== heat shock protein beta-1 (XP_001504528.1), Equus caballus ==

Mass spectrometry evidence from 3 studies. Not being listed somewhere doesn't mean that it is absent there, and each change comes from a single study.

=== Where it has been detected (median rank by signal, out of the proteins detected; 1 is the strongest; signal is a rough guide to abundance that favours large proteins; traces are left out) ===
* conceptus | #200 of 730 (1 study)
* gluteal muscle | #140 of 310 (1 study)

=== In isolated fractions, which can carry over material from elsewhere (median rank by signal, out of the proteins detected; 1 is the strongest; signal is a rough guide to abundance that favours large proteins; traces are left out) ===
* uterine fluid, extracellular vesicles | #190 of 950 (1 study)